Escherichia coli yobD, UPF0266 membrane protein YobD [P67601]

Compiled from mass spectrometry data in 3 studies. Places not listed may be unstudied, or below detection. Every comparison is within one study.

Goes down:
  hfq deletion vs wild type, in Escherichia coli K-12 MG1655 cells grown in Gutnick minimal medium and nitrogen-starved for 24 h: 2.3-fold (n=3)
  nitroxoline-resistant mutant M7 vs wild type, in Escherichia coli ATCC 25922 grown to early stationary phase in Mueller-Hinton broth: 1.9-fold (n=4)
  corramycin (0.125x MIC) vs DMSO, in Escherichia coli ATCC 25922 cells grown in LB to early stationary phase: quantified only in DMSO control (n=4)